Liver versus heart crude mitochondrial fractions in mice [1-267 of 534]

Crude mitochondrial fractions from the livers and hearts of C3H mice were compared. Spectra were matched only against a catalogue of known mitochondrial proteins (MitoCarta 2.0). Liver preparations contain far more co-sedimenting peroxisomes and endoplasmic reticulum than heart preparations, which are close to pure mitochondria.

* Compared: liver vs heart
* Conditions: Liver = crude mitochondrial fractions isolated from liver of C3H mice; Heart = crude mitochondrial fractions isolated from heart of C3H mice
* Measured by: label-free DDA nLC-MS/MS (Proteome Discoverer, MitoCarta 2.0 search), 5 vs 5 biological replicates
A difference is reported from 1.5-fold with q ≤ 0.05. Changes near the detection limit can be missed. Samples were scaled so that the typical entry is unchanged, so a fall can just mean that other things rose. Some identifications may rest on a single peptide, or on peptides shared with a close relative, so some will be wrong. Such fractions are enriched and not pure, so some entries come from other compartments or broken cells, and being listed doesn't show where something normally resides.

Of 724 proteins tested, 265 were higher and 269 lower in “Liver” than in “Heart”.

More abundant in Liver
Gene	Protein id	Name	Fold change	Same direction in
Mgst1	Q91VS7	Microsomal glutathione S-transferase 1	1400x	5/5
Acaa1b	Q8VCH0	3-ketoacyl-CoA thiolase B, peroxisomal	980x	5/5
Nipsnap1	O55125	Protein NipSnap homolog 1	940x	5/5
Agmat	A2AS89	Guanidino acid hydrolase, mitochondrial	760x	5/5
Hmgcs2	P54869	Hydroxymethylglutaryl-CoA synthase, mitochondrial	710x	5/5
Rida	P52760	2-iminobutanoate/2-iminopropanoate deaminase	590x	5/5
Hoga1	Q9DCU9	4-hydroxy-2-oxoglutarate aldolase, mitochondrial	420x	5/5
Sfxn2	Q925N2	Sideroflexin-2	420x	5/5
Agxt	O35423	Alanine--glyoxylate aminotransferase	350x	5/5
Aldh1a7	O35945	Aldehyde dehydrogenase, cytosolic 1	320x	5/5
Cyp27a1	Q9DBG1	Sterol 26-hydroxylase, mitochondrial	240x	5/5
Acsm1	Q91VA0	Acyl-coenzyme A synthetase ACSM1, mitochondrial	240x	5/5
Cps1	Q8C196	Carbamoyl-phosphate synthase [ammonia], mitochondrial	210x	5/5
Rdh11	Q9QYF1	Retinol dehydrogenase 11	210x	5/5
NP_001027021	NP_001027021		200x	5/5
Vdac3	Q60931	Non-selective voltage-gated ion channel VDAC3	190x	5/5
Aldh7a1	Q9DBF1	Alpha-aminoadipic semialdehyde dehydrogenase	170x	5/5
Aldh1l1	Q8R0Y6	Cytosolic 10-formyltetrahydrofolate dehydrogenase	170x	5/5
Cyb5a	P56395	Cytochrome b5	150x	5/5
Sfxn1	Q99JR1	Sideroflexin-1	140x	5/5
Gpt2	Q8BGT5	Alanine aminotransferase 2	130x	5/5
Cat	P24270	Catalase	120x	5/5
Dmgdh	Q9DBT9	Dimethylglycine dehydrogenase, mitochondrial	120x	5/5
Prodh2	Q8VCZ9	Hydroxyproline dehydrogenase	120x	5/5
Gldc	Q91W43	Glycine dehydrogenase (decarboxylating), mitochondrial	120x	5/5
Tdrkh	Q80VL1	Tudor and KH domain-containing protein	110x	5/5
Abcd3	P55096	ATP-binding cassette sub-family D member 3	100x	5/5
Abat	P61922	4-aminobutyrate aminotransferase, mitochondrial	88x	5/5
P4hb	P09103	Protein disulfide-isomerase	87x	5/5
Slc25a1	Q8JZU2	Tricarboxylate transport protein, mitochondrial	85x	5/5
Kmo	Q91WN4	Kynurenine 3-monooxygenase	82x	5/5
NP_001186225	NP_001186225		79x	5/5
Phyh	O35386	Phytanoyl-CoA dioxygenase, peroxisomal	78x	5/5
Slc25a15	Q9WVD5	Mitochondrial ornithine transporter 1	74x	5/5
Tmem205	Q91XE8	Transmembrane protein 205	68x	5/5
Aco1	P28271	Cytoplasmic aconitate hydratase	66x	5/5
Crot	Q9DC50	Peroxisomal carnitine O-octanoyltransferase	64x	5/5
Gcat	O88986	2-amino-3-ketobutyrate coenzyme A ligase, mitochondrial	59x	5/5
Nags	Q8R4H7	N-acetylglutamate synthase, mitochondrial	57x	5/5
Fabp1	P12710	Fatty acid-binding protein, liver	56x	5/5
Acox1	Q9R0H0	Peroxisomal acyl-coenzyme A oxidase 1	52x	5/5
Ehhadh	Q9DBM2	Peroxisomal bifunctional enzyme	52x	5/5
Aass	Q99K67	Alpha-aminoadipic semialdehyde synthase, mitochondrial	51x	5/5
Snd1	Q78PY7	Staphylococcal nuclease domain-containing protein 1	51x	5/5
Pxmp4	Q9JJW0	Peroxisomal membrane protein 4	50x	5/5
Aldh3a2	P47740	Aldehyde dehydrogenase family 3 member A2	46x	5/5
NP_083023	NP_083023		46x	5/5
Fasn	P19096	Fatty acid synthase	45x	5/5
Shmt1	P50431	Serine hydroxymethyltransferase, cytosolic	45x	5/5
Pxmp2	P42925	Peroxisomal membrane protein 2	43x	5/5
Clic4	Q9QYB1	Chloride intracellular channel protein 4	41x	5/5
Cyb5r3	Q9DCN2	NADH-cytochrome b5 reductase 3	40x	5/5
Acsm5	Q8BGA8	Acyl-coenzyme A synthetase ACSM5, mitochondrial	40x	5/5
Otc	P11725	Ornithine transcarbamylase, mitochondrial	39x	5/5
Scp2	P32020	Sterol carrier protein 2	39x	5/5
Lonp2	Q9DBN5	Lon protease homolog 2, peroxisomal	39x	5/5
Prdx4	O08807	Peroxiredoxin-4	38x	5/5
Prdx6	O08709	Peroxiredoxin-6	38x	5/5
Cryzl2	Q3UNZ8	Quinone oxidoreductase-like protein 2	37x	5/5
Gpx1	P11352	Glutathione peroxidase 1	34x	5/5
Mtarc2	Q922Q1	Mitochondrial amidoxime reducing component 2	33x	5/5
Hagh	Q99KB8	Hydroxyacylglutathione hydrolase, mitochondrial	31x	5/5
Hsd17b4	P51660	Peroxisomal multifunctional enzyme type 2	30x	5/5
Acaa1a	Q921H8	3-ketoacyl-CoA thiolase A, peroxisomal	30x	5/5
Lactb2	Q99KR3	Endoribonuclease LACTB2	30x	5/5
NP_001156418	NP_001156418		30x	5/5
Hebp1	Q9R257	Heme-binding protein 1	29x	5/5
Rhot2	Q8JZN7	Mitochondrial Rho GTPase 2	28x	5/5
NP_082172	NP_082172	GeneID:71743 Coasy	27x	5/5
Aldh9a1	Q9JLJ2	4-trimethylaminobutyraldehyde dehydrogenase	27x	5/5
Ephx2	P34914	Bifunctional epoxide hydrolase 2	27x	5/5
Dhtkd1	A2ATU0	2-oxoadipate dehydrogenase complex component E1	27x	5/5
Tst	P52196	Thiosulfate sulfurtransferase	26x	5/5
Rab5if	Q9CQT9	GEL complex subunit OPTI	25x	5/5
Sugct	Q7TNE1	Succinyl-CoA:glutarate CoA-transferase	24x	5/5
Sardh	Q99LB7	Sarcosine dehydrogenase, mitochondrial	24x	5/5
Emc2	Q9CRD2	ER membrane protein complex subunit 2	24x	5/5
NP_001033088	NP_001033088		23x	5/5
Abcb6	Q9DC29	ATP-binding cassette sub-family B member 6	22x	5/5
Tysnd1	Q9DBA6	Peroxisomal leader peptide-processing protease	21x	5/5
Slc25a10	Q9QZD8	Mitochondrial dicarboxylate carrier	20x	5/5
Rps14	P62264	Small ribosomal subunit protein uS11	19x	5/5
Dhrs1	Q99L04	Dehydrogenase/reductase SDR family member 1	19x	5/5
Prodh	Q9WU79	Proline dehydrogenase 1, mitochondrial	18x	5/5
Mrps14	Q9CR88	Small ribosomal subunit protein uS14m	18x	5/5
Nipsnap3b	Q9CQE1	Protein NipSnap homolog 3B	18x	5/5
Cpt1a	P97742	Carnitine O-palmitoyltransferase 1, liver isoform	18x	5/5
Glud1	P26443	Glutamate dehydrogenase 1, mitochondrial	17x	5/5
Rps15a	P62245	Small ribosomal subunit protein uS8	17x	5/5
Cyb5b	Q9CQX2	Cytochrome b5 type B	17x	5/5
Paics	Q9DCL9	Bifunctional phosphoribosylaminoimidazole carboxylase/phosphoribosylaminoimidazole succinocarboxamide synthetase	16x	5/5
Cbr3	Q8K354	Carbonyl reductase [NADPH] 3	16x	5/5
Slc25a35	Q5SWT3	Solute carrier family 25 member 35	16x	5/5
Mars2	Q499X9	Methionine--tRNA ligase, mitochondrial	16x	5/5
Mocs1	Q5RKZ7	Molybdenum cofactor biosynthesis protein 1	15x	5/5
Glyat	Q91XE0	Glycine N-acyltransferase	15x	5/5
NP_035417	NP_035417		15x	5/5
Dnaja3	Q99M87	DnaJ homolog subfamily A member 3, mitochondrial	15x	5/5
NP_112419	NP_112419		15x	5/5
Suox	Q8R086	Sulfite oxidase, mitochondrial	15x	5/5
Nadk2	Q8C5H8	NAD kinase 2, mitochondrial	14x	5/5
Prxl2a	Q9CYH2	Peroxiredoxin-like 2A	14x	5/5
Aldh4a1	Q8CHT0	Delta-1-pyrroline-5-carboxylate dehydrogenase, mitochondrial	14x	5/5
Slc25a16	Q8C0K5	Solute carrier family 25 member 16	13x	5/5
Qdpr	Q8BVI4	Dihydropteridine reductase	12x	5/5
Txndc12	Q9CQU0	Thioredoxin domain-containing protein 12	12x	4/4
Amacr	O09174	Alpha-methylacyl-CoA racemase	11x	5/5
Txnrd1	Q9JMH6	Thioredoxin reductase 1, cytoplasmic	11x	5/5
Hdhd3	Q9CYW4	Haloacid dehalogenase-like hydrolase domain-containing protein 3	11x	5/5
Comtd1	Q8BIG7	Catechol O-methyltransferase domain-containing protein 1	11x	4/4
Hint1	P70349	Adenosine 5'-monophosphoramidase HINT1	11x	5/5
Acad11	Q80XL6	Acyl-CoA dehydrogenase family member 11	11x	5/5
NP_058561	NP_058561	GeneID:53415 Htatip2	11x	5/5
Nit1	Q8VDK1	Deaminated glutathione amidase	11x	5/5
Acad10	Q8K370	Acyl-CoA dehydrogenase family member 10	10x	5/5
Ndufaf8	A2AMZ4	NADH dehydrogenase [ubiquinone] 1 alpha subcomplex assembly factor 8	10x	5/5
Letmd1	Q924L1	LETM1 domain-containing protein 1	10x	5/5
Mrps34	Q9JIK9	Small ribosomal subunit protein mS34	9.8x	5/5
Shmt2	Q9CZN7	Serine hydroxymethyltransferase, mitochondrial	9.5x	5/5
Ckmt1	P30275	Creatine kinase U-type, mitochondrial	9.5x	5/5
Ldhd	Q7TNG8	Probable D-lactate dehydrogenase, mitochondrial	9.4x	5/5
Hao2	Q9NYQ2	2-Hydroxyacid oxidase 2	9.3x	5/5
Them4	Q3UUI3	Acyl-coenzyme A thioesterase THEM4	9.2x	5/5
Cpox	P36552	Oxygen-dependent coproporphyrinogen-III oxidase, mitochondrial	9.2x	5/5
Bphl	Q8R164	Serine hydrolase BPHL	9x	5/5
Selenoo	Q9DBC0	Protein adenylyltransferase SelO, mitochondrial	8.7x	5/5

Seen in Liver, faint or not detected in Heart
Gene or accession	Accession	Protein	Replicates detected
NP_001161448	NP_001161448		5/5
Dcxr	Q91X52	L-xylulose reductase	5/5
Lyplal1	Q3UFF7	Lysophospholipase-like protein 1	5/5
Slc25a23	Q6GQS1	Mitochondrial adenyl nucleotide antiporter SLC25A23	5/5
Eefsec	Q9JHW4	Selenocysteine-specific elongation factor	5/5
Slc25a32	Q8BMG8	Solute carrier family 25 member 32	5/5
Fdx2	Q9CPW2	Ferredoxin-2, mitochondrial	5/5

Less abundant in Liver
Gene name	Accession	Description	Fold change	Same direction in
Slc25a4	P48962	ADP/ATP translocase 1	110x	5/5
Cox7a1	P56392	Cytochrome c oxidase subunit 7A1, mitochondrial	72x	5/5
Ckmt2	Q6P8J7	Creatine kinase S-type, mitochondrial	70x	5/5
NP_032121	NP_032121		62x	5/5
Mrpl17	Q9D8P4	Large ribosomal subunit protein bL17m	56x	3/3
Cox6a2	P43023	Cytochrome c oxidase subunit 6A2, mitochondrial	49x	5/5
Cpt1b	Q924X2	Carnitine O-palmitoyltransferase 1, muscle isoform	42x	5/5
Hk1	P17710	Hexokinase-1	33x	5/5
Cbr2	P08074	Carbonyl reductase [NADPH] 2	33x	4/4
Cox8b	P48772	Cytochrome c oxidase subunit 8B, mitochondrial	31x	4/4
NP_001177193	NP_001177193		29x	4/4
Acss1	Q99NB1	Acetyl-coenzyme A synthetase 2-like, mitochondrial	25x	5/5
NP_001074509	NP_001074509		22x	5/5
Pdk4	O70571	[Pyruvate dehydrogenase (acetyl-transferring)] kinase isozyme 4, mitochondrial	20x	5/5
Mterf2	Q8BKY8	Transcription termination factor 2, mitochondrial	20x	2/2
Mrpl44	Q9CY73	Large ribosomal subunit protein mL44	20x	3/3
Bcl2l13	P59017	Bcl-2-like protein 13	18x	3/3
Ccdc90b	Q8C3X2	Coiled-coil domain-containing protein 90B, mitochondrial	18x	5/5
NP_001074599	NP_001074599	GeneID:239017 Ogdhl	16x	5/5
Oxct1	Q9D0K2	Succinyl-CoA:3-ketoacid coenzyme A transferase 1, mitochondrial	15x	5/5
Kgd4	Q9CQX8	Alpha-ketoglutarate dehydrogenase component 4	14x	5/5
Pdpr	Q7TSQ8	Pyruvate dehydrogenase phosphatase regulatory subunit, mitochondrial	14x	2/2
Mrpl48	Q8JZS9	Large ribosomal subunit protein mL48	14x	5/5
Cox20	Q9D7J4	Cytochrome c oxidase assembly protein COX20, mitochondrial	14x	5/5
Mgst3	Q9CPU4	Glutathione S-transferase 3, mitochondrial	13x	3/3
Idh3g	P70404	Isocitrate dehydrogenase [NAD] subunit gamma 1, mitochondrial	13x	5/5
Pdhx	Q8BKZ9	Pyruvate dehydrogenase protein X component, mitochondrial	11x	5/5
Slc25a12	Q8BH59	Electrogenic aspartate/glutamate antiporter SLC25A12, mitochondrial	11x	5/5
Chchd6	Q91VN4	MICOS complex subunit Mic25	11x	5/5
Idh2	P54071	Isocitrate dehydrogenase [NADP], mitochondrial	11x	5/5
Aldh1l2	Q8K009	Mitochondrial 10-formyltetrahydrofolate dehydrogenase	11x	5/5
Acyp2	P56375	Acylphosphatase-2	10x	4/4
Apoo	Q9DCZ4	MICOS complex subunit Mic26	9.7x	5/5
Crat	P47934	Carnitine O-acetyltransferase	9.4x	5/5
NP_848914	NP_848914		9.3x	5/5
Slc25a31	Q3V132	ADP/ATP translocase 4	9.2x	5/5
Ndufa13	Q9ERS2	NADH dehydrogenase [ubiquinone] 1 alpha subcomplex subunit 13	9.1x	5/5
Idh3a	Q9D6R2	Isocitrate dehydrogenase [NAD] subunit alpha, mitochondrial	8.9x	5/5
NP_598531	NP_598531		8.9x	3/3
NP_765986	NP_765986		8.7x	5/5
Aco2	Q99KI0	Aconitate hydratase, mitochondrial	8.4x	5/5
Ndufb9	Q9CQJ8	NADH dehydrogenase [ubiquinone] 1 beta subcomplex subunit 9	8.4x	5/5
Fundc2	Q9D6K8	FUN14 domain-containing protein 2	8.2x	5/5
Mrpl10	Q3TBW2	Large ribosomal subunit protein uL10m	8.1x	4/5
Isca1	Q9D924	Iron-sulfur cluster assembly 1 homolog, mitochondrial	8x	5/5
Ndufb6	Q3UIU2	NADH dehydrogenase [ubiquinone] 1 beta subcomplex subunit 6	8x	5/5
Pdha1	P35486	Pyruvate dehydrogenase E1 component subunit alpha, somatic form, mitochondrial	7.7x	5/5
Pdhb	Q9D051	Pyruvate dehydrogenase E1 component subunit beta, mitochondrial	7.6x	5/5
Ndufa6	Q9CQZ5	NADH dehydrogenase [ubiquinone] 1 alpha subcomplex subunit 6	7.6x	5/5
Msrb2	Q78J03	Methionine-R-sulfoxide reductase B2, mitochondrial	7.6x	5/5
Afg1l	Q3V384	AFG1-like ATPase	7.4x	5/5
Ppif	Q99KR7	Peptidyl-prolyl cis-trans isomerase F, mitochondrial	7.3x	5/5
Cox17	P56394	Cytochrome c oxidase copper chaperone	7x	5/5
Abhd10	Q6PE15	Palmitoyl-protein thioesterase ABHD10, mitochondrial	6.7x	4/4
Ndufb10	Q9DCS9	NADH dehydrogenase [ubiquinone] 1 beta subcomplex subunit 10	6.6x	5/5
Ndufa2	Q9CQ75	NADH dehydrogenase [ubiquinone] 1 alpha subcomplex subunit 2	6.5x	5/5
Cars2	Q8BYM8	Probable cysteine--tRNA ligase, mitochondrial	6.5x	5/5
NP_570954	NP_570954		6.4x	5/5
Micos13	Q8R404	MICOS complex subunit MIC13	6.3x	5/5
Lyrm7	Q9DA03	Complex III assembly factor LYRM7	6.3x	5/5
Acot13	Q9CQR4	Acyl-coenzyme A thioesterase 13	6.3x	5/5
Bcat2	O35855	Branched-chain-amino-acid aminotransferase, mitochondrial	6x	5/5
Slc25a11	Q9CR62	Mitochondrial 2-oxoglutarate/malate carrier protein	5.9x	5/5
Uqcrfs1	Q9CR68	Cytochrome b-c1 complex subunit Rieske, mitochondrial	5.6x	5/5
Smim20	D3Z7Q2	Small integral membrane protein 20	5.5x	5/5
NP_001164983	NP_001164983	GeneID:380698 Obscn	5.4x	5/5
Mrpl16	Q99N93	Large ribosomal subunit protein uL16m	5.4x	5/5
Cs	Q9CZU6	Citrate synthase, mitochondrial	5.4x	5/5
Isca2	Q9DCB8	Iron-sulfur cluster assembly 2 homolog, mitochondrial	5.3x	4/4
Mrpl28	Q9D1B9	Large ribosomal subunit protein bL28m	5.2x	5/5
Sdr39u1	Q5M8N4	Epimerase family protein SDR39U1	5.1x	5/5
Ndufs3	Q9DCT2	NADH dehydrogenase [ubiquinone] iron-sulfur protein 3, mitochondrial	5.1x	5/5
Atp5mg	Q9CPQ8	ATP synthase F(0) complex subunit g, mitochondrial	5x	5/5
Mtfp1	Q9CRB8	Mitochondrial fission process protein 1	5x	5/5
Sccpdh	Q8R127	Saccharopine dehydrogenase-like oxidoreductase	4.9x	5/5
Hk2	O08528	Hexokinase-2	4.9x	5/5
Mrps30	Q9D0G0	Large ribosomal subunit protein mL65	4.8x	5/5
Ndufs5	Q99LY9	NADH dehydrogenase [ubiquinone] iron-sulfur protein 5	4.8x	5/5
Mtnd4	P03911	NADH-ubiquinone oxidoreductase chain 4	4.8x	5/5
Ndufv3	Q8BK30	NADH dehydrogenase [ubiquinone] flavoprotein 3, mitochondrial	4.8x	5/5
Mdh2	P08249	Malate dehydrogenase, mitochondrial	4.8x	5/5
Uqcrh	P99028	Cytochrome b-c1 complex subunit 6, mitochondrial	4.7x	5/5
Ndufa4	Q62425	Cytochrome c oxidase subunit NDUFA4	4.7x	5/5
Ndufv1	Q91YT0	NADH dehydrogenase [ubiquinone] flavoprotein 1, mitochondrial	4.6x	5/5
Coq5	Q9CXI0	2-methoxy-6-polyprenyl-1,4-benzoquinol methylase, mitochondrial	4.6x	5/5
Tomm20	Q9DCC8	Mitochondrial import receptor subunit TOM20 homolog	4.5x	5/5
Fh	P97807	Fumarate hydratase, mitochondrial	4.5x	5/5
Ndufb8	Q9D6J5	NADH dehydrogenase [ubiquinone] 1 beta subcomplex subunit 8, mitochondrial	4.5x	5/5
Ndufa5	Q9CPP6	NADH dehydrogenase [ubiquinone] 1 alpha subcomplex subunit 5	4.5x	5/5
Hccs	P53702	Holocytochrome c-type synthase	4.5x	5/5
Abcb8	Q9CXJ4	Mitochondrial potassium channel ATP-binding subunit	4.5x	5/5
Me3	Q8BMF3	NADP-dependent malic enzyme, mitochondrial	4.4x	5/5
Pdk2	Q9JK42	[Pyruvate dehydrogenase (acetyl-transferring)] kinase isozyme 2, mitochondrial	4.4x	5/5
Mtres1	Q9CQF4	Mitochondrial transcription rescue factor 1	4.3x	5/5
Ndufs2	Q91WD5	NADH dehydrogenase [ubiquinone] iron-sulfur protein 2, mitochondrial	4.3x	5/5
Ndufa12	Q7TMF3	NADH dehydrogenase [ubiquinone] 1 alpha subcomplex subunit 12	4.3x	5/5
mt-Nd2	P03893	NADH-ubiquinone oxidoreductase chain 2	4.3x	3/3
Mtco2	P00405	Cytochrome c oxidase subunit 2	4.2x	5/5
NP_081520	NP_081520	GeneID:69875 Ndufa11	4.2x	5/5
Ndufs4	Q9CXZ1	NADH dehydrogenase [ubiquinone] iron-sulfur protein 4, mitochondrial	4.1x	5/5
NP_032736	NP_032736		4x	5/5
Ndufaf5	A2APY7	Arginine-hydroxylase NDUFAF5, mitochondrial	4x	5/5
Ndufb5	Q9CQH3	NADH dehydrogenase [ubiquinone] 1 beta subcomplex subunit 5, mitochondrial	4x	5/5
NP_034813	NP_034813		4x	5/5
Coq9	Q8K1Z0	Ubiquinone biosynthesis protein COQ9, mitochondrial	4x	5/5
Slc25a3	Q8VEM8	Solute carrier family 25 member 3	3.9x	5/5
Ndufv2	Q9D6J6	NADH dehydrogenase [ubiquinone] flavoprotein 2, mitochondrial	3.9x	5/5
Oma1	Q9D8H7	Metalloendopeptidase OMA1, mitochondrial	3.9x	3/3
Ndufb2	Q9CPU2	NADH dehydrogenase [ubiquinone] 1 beta subcomplex subunit 2, mitochondrial	3.9x	5/5
Ndufb4	Q9CQC7	NADH dehydrogenase [ubiquinone] 1 beta subcomplex subunit 4	3.9x	5/5
Macrod1	Q922B1	ADP-ribose glycohydrolase MACROD1	3.9x	5/5
Acot2	Q9QYR9	Acyl-coenzyme A thioesterase 2, mitochondrial	3.8x	5/5
Ndufaf3	Q9JKL4	NADH dehydrogenase [ubiquinone] 1 alpha subcomplex assembly factor 3	3.7x	5/5
Cox6b1	P56391	Cytochrome c oxidase subunit 6B1	3.7x	5/5
Ndufa9	Q9DC69	NADH dehydrogenase [ubiquinone] 1 alpha subcomplex subunit 9, mitochondrial	3.7x	5/5
Timmdc1	Q8BUY5	Complex I assembly factor TIMMDC1, mitochondrial	3.7x	4/4
Dmac2l	Q9CRA7	ATP synthase subunit s, mitochondrial	3.7x	5/5
Sucla2	Q9Z2I9	Succinate--CoA ligase [ADP-forming] subunit beta, mitochondrial	3.7x	5/5
Acadl	P51174	Long-chain specific acyl-CoA dehydrogenase, mitochondrial	3.7x	5/5
Atp5pf	P97450	ATP synthase peripheral stalk subunit F6, mitochondrial	3.6x	5/5
Dlat	Q8BMF4	Dihydrolipoyllysine-residue acetyltransferase component of pyruvate dehydrogenase complex, mitochondrial	3.6x	5/5
Cycs	P62897	Cytochrome c, somatic	3.6x	5/5
Chchd3	Q9CRB9	MICOS complex subunit Mic19	3.5x	5/5
Ndufa8	Q9DCJ5	NADH dehydrogenase [ubiquinone] 1 alpha subcomplex subunit 8	3.5x	5/5
Nmnat3	Q99JR6	Nicotinamide/nicotinic acid mononucleotide adenylyltransferase 3	3.5x	5/5

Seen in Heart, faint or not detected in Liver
Id	Accession	Description	Replicates detected
NP_001185927	NP_001185927		5/5
Pptc7	Q6NVE9	Protein phosphatase PTC7 homolog	5/5
Dut	Q9CQ43	Deoxyuridine 5'-triphosphate nucleotidohydrolase	5/5
Tmem65	Q4VAE3	Transmembrane protein 65	5/5
Slc25a29	Q8BL03	Mitochondrial basic amino acids transporter	5/5
NP_904330	NP_904330		4/5
TCAIM	Q66JZ4	T-cell activation inhibitor, mitochondrial	5/5
Q0VG49	Q0VG49	Uncharacterized protein C15orf61 homolog	5/5
Pyurf	Q9D1C3	Protein preY, mitochondrial	4/5

Liver fractions are richer in urea cycle (Cps1), ketogenesis (Hmgcs2) and amino acid catabolism enzymes (Agxt, Agmat, Dmgdh, Prodh2). Heart fractions are richer in muscle isoforms of cytochrome c oxidase and creatine kinase (Cox6a2, Cox7a1, Cox8b, Ckmt2), and in Cpt1b and Pdk4. The many peroxisomal and endoplasmic reticulum proteins on the liver side (catalase, Acaa1b, Abcd3, Mgst1, Cyb5a) reflect co-isolated organelles as well as tissue expression.